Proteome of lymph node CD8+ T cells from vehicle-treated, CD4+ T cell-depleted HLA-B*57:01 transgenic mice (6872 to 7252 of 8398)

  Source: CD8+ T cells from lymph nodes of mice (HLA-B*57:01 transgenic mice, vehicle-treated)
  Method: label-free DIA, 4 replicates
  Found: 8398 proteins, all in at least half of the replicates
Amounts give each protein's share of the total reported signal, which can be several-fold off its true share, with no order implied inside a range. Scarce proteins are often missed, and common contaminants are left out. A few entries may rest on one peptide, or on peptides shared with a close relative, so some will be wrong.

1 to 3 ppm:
  Aasdh [Q80WC9]
  Abcc5 [Q9R1X5]
  Abcg2 [Q7TMS5]
  Abi2 [P62484]
  Abl2 [Q4JIM5]
  Acox1 [Q9R0H0]
  Acvr1b [Q61271]
  Adam19 [O35674]
  Adcy3 [Q8VHH7]
  Adgrg5 [Q3V3Z3]
  Adss1 [P28650]
  Aen [Q9CZI9]
  Aggf1 [Q7TN31]
  Agtpbp1 [Q641K1]
  Ahsg [P29699]
  Alas1 [Q8VC19]
  Aldh3b2 [E9Q3E1]
  Alg6 [Q3TAE8]
  Alox5 [P48999]
  Amz2 [Q400C8]
  Anxa3 [O35639]
  Ap4s1 [Q9WVL1]
  Apobec2 [Q9WV35]
  Arid5b [Q8BM75]
  Arl6 [O88848]
  Atf6b [O35451]
  Atg101 [Q9D8Z6]
  Atg4a [Q8C9S8]
  Atp11a [P98197]
  Atp23 [Q9CWQ3]
  Atp4a [Q64436]
  Aurkb [O70126]
  Bag3 [Q9JLV1]
  Bank1 [Q80VH0]
  Bcat1 [P24288]
  Birc3 [O08863]
  Blm [O88700]
  Brip1 [Q5SXJ3]
  Cavin2 [Q63918]
  Cbfa2t2 [O70374]
  Ccdc34 [Q3UI66]
  Ccna2 [P51943]
  Ccnb2 [P30276]
  Ccnd3 [P30282]
  Cd19 [P25918]
  Cd4 [P06332]
  Cdc14b [Q6PFY9]
  Cdc20 [Q9JJ66]
  Cdc42bpg [Q80UW5]
  Cenph [Q9QYM8]
  Cenpi [Q8K1K4]
  Cenpl [Q3U3S3]
  Cenpx [Q8C4X1]
  Cep76 [Q0VEJ0]
  Cep83 [Q9D5R3]
  Cers4 [Q9D6J1]
  Cfap97 [Q6ZPR1]
  Cfb [P04186]
  Cgref1 [Q8R1U2]
  Chad [O55226]
  Chka [O54804]
  Chst10 [Q6PGK7]
  Chst12 [Q99LL3]
  Cit [P49025]
  Cks1b [P61025]
  Clec6a [Q9JKF4]
  Cnrip1 [Q5M8N0]
  COA4 [Q8BT51]
  Cox7a1 [P56392]
  Cpne2 [P59108]
  Ctnnb1 [Q02248]
  Cttn [Q60598]
  Cyp2d26 [Q8CIM7]
  Dcaf10 [A2AKB9]
  Dcaf6 [Q9DC22]
  Dclre1c [Q8K4J0]
  Ddah2 [Q99LD8]
  Ddhd1 [Q80YA3]
  Def8 [Q99J78]
  Dhdh [Q9DBB8]
  Dhrsx [Q8VBZ0]
  Dhx32 [Q8BZS9]
  Dipk1a [Q9D6I7]
  Dlgap5 [Q8K4R9]
  Dnajc14 [Q921R4]
  Dock9 [Q8BIK4]
  Dolpp1 [Q9JMF7]
  Dph6 [Q9CQ28]
  Dpysl3 [Q62188]
  Dsn1 [Q9CYC5]
  Dsp [E9Q557]
  Dst [Q91ZU6]
  Dvl3 [Q61062]
  Ear1 [P97426]
  Emc10 [Q3TAS6]
  Emilin1 [Q99K41]
  Epdr1 [Q99M71]
  Erc1 [Q99MI1]
  Exoc3l1 [Q8BI71]
  Fads1 [Q920L1]
  Fads2 [Q9Z0R9]
  Fam117a [Q7TNF9]
  Fam117b [Q3U3E2]
  Fam118a [Q91YN1]
  Fam53b [Q8BGR5]
  Fan1 [Q69ZT1]
  Fastkd1 [Q6DI86]
  Fhip1b [Q3U2I3]
  Fkbp1a [P26883]
  Fnip1 [Q68FD7]
  Gdpd1 [Q9CRY7]
  Gin1 [Q8K259]
  Gins4 [Q99LZ3]
  Glmp [Q9JHJ3]
  Gnaq [P21279]
  Gpat3 [Q8C0N2]
  Gpatch2 [Q7TQC7]
  Gpc1 [Q9QZF2]
  Gskip [Q8BGR8]
  Gtf2ird2 [Q99NI3]
  Gtf3a [Q8VHT7]
  Haspin [Q9Z0R0]
  Hdhd3 [Q9CYW4]
  Herc6 [F2Z461]
  Hivep1 [Q03172]
  Hjurp [Q6PG16]
  Hmgcs2 [P54869]
  Homez [Q80W88]
  Hspg2 [Q05793]
  Hyls1 [Q9CXX0]
  Ift80 [Q8K057]
  Igflr1 [Q3U4N7]
  Igkv9-120 [P01639]
  Il1r2 [P27931]
  Inppl1 [Q6P549]
  Ip6k1 [Q6PD10]
  Ipp [P28575]
  Ireb2 [Q811J3]
  Irf5 [P56477]
  Irf8 [P23611]
  Irgm2 [A0A140LIF8]
  Itga2 [Q62469]
  Itsn1 [Q9Z0R4]
  Kctd9 [Q80UN1]
  Kif22 [Q3V300]
  Kif5c [P28738]
  Klhl24 [Q8BRG6]
  Klhl3 [E0CZ16]
  Klra7 [Q60654]
  Kynu [Q9CXF0]
  L1cam [P11627]
  Lag3 [Q61790]
  Lama4 [P97927]
  Lclat1 [Q3UN02]
  Lgalsl [Q8VED9]
  Lpgat1 [Q91YX5]
  Lpo [Q5SW46]
  Lrrc25 [Q8K1T1]
  Lrrc42 [Q8R2U7]
  Lrrc45 [Q8CIM1]
  Lrrc58 [Q3UGP9]
  Macir [Q8VEB3]
  Maged1 [Q9QYH6]
  Manea [Q6NXH2]
  Mansc4 [Q3UU94]
  Map3k8 [Q07174]
  Map7 [O88735]
  Mapk11 [Q9WUI1]
  Med18 [Q9CZ82]
  Mgll [O35678]
  Mis12 [Q9CY25]
  Mknk2 [Q8CDB0]
  Mlkl [Q9D2Y4]
  Mmaa [Q8C7H1]
  Mrs2 [Q5NCE8]
  Mtcp1 [Q60945]
  Mtf1 [Q07243]
  Mtfp1 [Q9CRB8]
  Mthfr [Q9WU20]
  Mul1 [Q8VCM5]
  Mxd1 [P50538]
  Myh14 [Q6URW6]
  Myo19 [Q5SV80]
  Myo9a [Q8C170]
  Nagk [Q9QZ08]
  Naip2 [Q9QUK4]
  Napepld [Q8BH82]
  Natd1 [Q9DBW3]
  Ndfip2 [Q91ZP6]
  Neurl3 [Q8CJC5]
  Nfat5 [Q9WV30]
  Nfix [P70257]
  Nfkbid [Q2TB02]
  Nkx1-2 [P42580]
  Nmrk1 [Q91W63]
  Nudt7 [Q99P30]
  Ocrl [Q6NVF0]
  Oxld1 [Q9CR10]
  P2ry10 [Q8BFU7]
  Paip2 [Q9D6V8]
  Pals1 [Q9JLB2]
  Parp8 [Q3UD82]
  Pcgf5 [Q3UK78]
  Pde4dip [Q80YT7]
  Pex26 [Q8BGI5]
  Phc1 [Q64028]
  Pheta1 [Q8BH49]
  Pigl [Q5SX19]
  Pik3cb [Q8BTI9]
  Pirb [P97484]
  Pla2g12a [Q9EPR2]
  Plcd1 [Q8R3B1]
  Plcl1 [Q3USB7]
  Plekhj1 [Q9D240]
  Plekhm2 [Q80TQ5]
  Pnpla6 [Q3TRM4]
  Poglut3 [G5E897]
  Polh [Q9JJN0]
  Poli [Q6R3M4]
  Polr1h [Q791N7]
  Polr2f [P61219]
  Pop7 [Q9DCH2]
  Ppdpf [Q9CR37]
  Ppip5k1 [A2ARP1]
  Ppp1r37 [Q8BKR5]
  Ppp1r3f [Q9JIG4]
  Prc1 [Q99K43]
  Prdm15 [E9Q8T2]
  Prx [O55103]
  Ptprj [Q64455]
  Pwwp2a [Q69Z61]
  Q3TEI4 – Uncharacterized protein C15orf39 homolog
  Q8K2W9 – Uncharacterized protein C14orf93 homolog
  Q99KU6 – Bombesin receptor-activated protein C6orf89 homolog
  Rab30 [Q923S9]
  Rab3d [P35276]
  Rbx1 [P62878]
  Rcor3 [Q6PGA0]
  Renbp [P82343]
  Rffl [Q6ZQM0]
  Rfx3 [P48381]
  Rgcc [Q9DBX1]
  Rmdn2 [Q8BSE0]
  Rmi2 [Q3UPE3]
  Rnase6 [Q9D244]
  Rnf170 [Q8CBG9]
  Rnf187 [Q8BFX1]
  Rnf19a [P50636]
  Rnf8 [Q8VC56]
  Rnpepl1 [G5E872]
  Rpain [Q9CWY9]
  Rpusd1 [Q8VCZ8]
  Rpusd3 [Q14AI6]
  Rrn3 [B2RS91]
  S100a8 [P27005]
  Sac3d1 [A6H687]
  Samtor [Q8BXK4]
  Sap30 [O88574]
  Scamp1 [Q8K021]
  Scin [Q60604]
  Sdcbp2 [Q99JZ0]
  Sdccag8 [Q80UF4]
  Selplg [Q62170]
  Sema4f [Q9Z123]
  Sepsecs [Q6P6M7]
  Serpini1 [O35684]
  Sesn1 [P58006]
  Sfi1 [Q3UZY0]
  Sgms1 [Q8VCQ6]
  Sh2d1a [O88890]
  Sirt4 [Q8R216]
  Slc10a7 [Q5PT53]
  Slc12a4 [Q9JIS8]
  Slc25a23 [Q6GQS1]
  Slc25a28 [Q8R0Z5]
  Slc25a42 [Q8R0Y8]
  Slc27a6 [E9Q9W4]
  Slc35a3 [Q8R1T4]
  Slc35b3 [Q922Q5]
  Slc35e2a [Q8C811]
  Slc35f2 [Q7TML3]
  Slc41a1 [Q8BJA2]
  Slc6a6 [O35316]
  Slco3a1 [Q8R3L5]
  Slf1 [Q8R3P9]
  Smcr8 [Q3UMB5]
  Smpdl3b [P58242]
  Snapc2 [Q91XA5]
  Snrnp35 [Q9D384]
  Snx19 [Q6P4T1]
  Snx20 [Q9D2Y5]
  Snx33 [Q4VAA7]
  Spata2l [Q8BNN1]
  Sptb [P15508]
  Sqle [P52019]
  Ssbp3 [Q9D032]
  St3gal6 [Q8VIB3]
  St8sia4 [Q64692]
  Stard3nl [Q9DCI3]
  Stard4 [Q99JV5]
  Sufu [Q9Z0P7]
  Syt6 [Q9R0N8]
  Taf1d [Q9D4V4]
  Tagln3 [Q9R1Q8]
  Tbc1d14 [Q8CGA2]
  Tbc1d24 [Q3UUG6]
  Tbc1d4 [Q8BYJ6]
  TCAIM [Q66JZ4]
  Tcf12 [Q61286]
  Tchp [Q3TVW5]
  Tdrkh [Q80VL1]
  Tepsin [Q3U3N6]
  Tesk1 [O70146]
  Tgif2 [Q8C0Y1]
  Thap4 [Q6P3Z3]
  Thap7 [Q8VCZ3]
  Thnsl2 [Q80W22]
  Ticrr [Q8BQ33]
  Tlk1 [Q8C0V0]
  Tmem106a [Q8VC04]
  Tmem175 [Q9CXY1]
  Tmem177 [Q8BPE4]
  Tmem268 [Q8R239]
  Tmem30a [Q8VEK0]
  Tmem39a [Q9CYC3]
  Tmem42 [Q9CR22]
  Tmub1 [Q9JMG3]
  Tmub2 [Q3V209]
  Tnks [Q6PFX9]
  Tnnt3 [Q9QZ47]
  Tns1 [E9Q0S6]
  Tonsl [Q6NZL6]
  Topors [Q80Z37]
  Traf4 [Q61382]
  Tram2 [Q924Z5]
  Trerf1 [Q8BXJ2]
  Trim8 [Q99PJ2]
  Trmo [Q562D6]
  Trmt13 [Q8BYH3]
  Trpc2 [Q9R244]
  Trub2 [Q91WG3]
  Tsen15 [Q8R3W5]
  Ttc19 [Q8CC21]
  Ttc7b [E9Q6P5]
  Ttk [P35761]
  Ttyh3 [Q6P5F7]
  Twsg1 [Q9EP52]
  U2af1l4 [Q8BGJ9]
  Ubxn11 [Q9D572]
  Uevld [Q3U1V6]
  Unc119 [Q9Z2R6]
  Usp22 [Q5DU02]
  Usp42 [B2RQC2]
  Vps37c [Q8R105]
  Vwf [Q8CIZ8]
  Wdfy2 [Q8BUB4]
  Zbed6 [D2EAC2]
  Zbtb22 [Q9Z0G7]
  Zbtb43 [Q9DAI4]
  Zbtb7b [Q64321]
  Zc3h3 [Q8CHP0]
  Zc3h6 [Q8BYK8]
  Zc3h8 [Q9JJ48]
  Zeb1 [Q64318]
  Zfand1 [Q8BFR6]
  Zfand3 [Q497H0]
  Zfand6 [Q9DCH6]
  Zfat [Q7TS63]
  Zfp41 [Q02526]
  Zfp64 [Q99KE8]
  Zfp90 [Q61967]
  Zhx3 [Q8C0Q2]
  Zmat5 [Q9CQR5]
  Znf146 [Q8BQN6]
  Znf445 [Q8R2V3]
  Znf609 [Q8BZ47]
  Znf653 [Q6YND2]
  Znf746 [Q3U133]
  Znhit2 [Q9QY66]
  Zwint [Q9CQU5]
  Zzz3 [Q6KAQ7]